## DHDH (GFO_IDH_MocA domain-containing protein) in Gallus gallus

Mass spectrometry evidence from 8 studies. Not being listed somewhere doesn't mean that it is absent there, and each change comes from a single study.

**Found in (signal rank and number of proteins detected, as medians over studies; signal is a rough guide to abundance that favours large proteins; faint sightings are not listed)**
- liver; no. 870 of 3300 (2 studies, 750 to 980)
- bursa of Fabricius (Gallus gallus with Reticuloendotheliosis virus); no. 2000 of 5600 (1 study)
- brain; no. 2100 of 6300 (1 study)
- DT40 cells; no. 2700 of 6100 (1 study)
- midbrain; no. 3800 of 5800 (1 study)
- chondrogenic micromass culture; no. 3900 of 5900 (1 study)

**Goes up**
- day 15 vs day 1 of chondrogenic culture — chondrogenic micromass cultures from chicken embryonic limb bud chondroprogenitor cells — 3.2-fold (n=3)
- day 6 vs day 1 of chondrogenic culture — chondrogenic micromass cultures from chicken embryonic limb bud chondroprogenitor cells — 3.9-fold (n=3)

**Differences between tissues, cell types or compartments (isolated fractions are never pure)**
- migrasomes (collagen) vs cell body — Gallus gallus embryo cells — 1.7-fold lower (n=3)
- migrasomes (trypsin) vs cell body — Gallus gallus embryo cells — 1.5-fold lower (n=2)